## AAEL004977-PA (AaeL_AAEL004977), Aedes aegypti

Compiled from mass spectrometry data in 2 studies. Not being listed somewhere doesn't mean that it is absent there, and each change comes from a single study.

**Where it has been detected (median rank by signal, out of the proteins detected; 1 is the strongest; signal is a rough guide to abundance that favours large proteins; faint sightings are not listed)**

- midgut; no. 560 of 2900 (1 study)
- Aag-2 cells; no. 560 of 1400 (1 study)
- Aag-2 cells (Aedes aegypti with Chikungunya virus); no. 580 of 1300 (1 study)